**4-Methylthio-2-oxobutanoic acid**

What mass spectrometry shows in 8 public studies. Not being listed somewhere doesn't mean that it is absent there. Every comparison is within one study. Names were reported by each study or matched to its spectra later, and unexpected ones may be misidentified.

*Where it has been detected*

* cecum (Mus musculus)  2 studies
* feces (Homo sapiens)  1 study
* feces (Mus musculus)  1 study
* colon contents (Mus musculus)  1 study
* cecal contents (Mus musculus)  1 study

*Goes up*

* 30 h after C. difficile challenge vs before challenge, in cecal content of cefoperazone-treated adult C57BL/6 mice: 2.2-fold (n=7)
* week 2 vs week 1 after diagnosis, in stool of people with primary Clostridioides difficile infection: 1.9-fold (n=46)
* week 4 vs week 1 after diagnosis, in stool of people with primary Clostridioides difficile infection: 2.1-fold (n=36)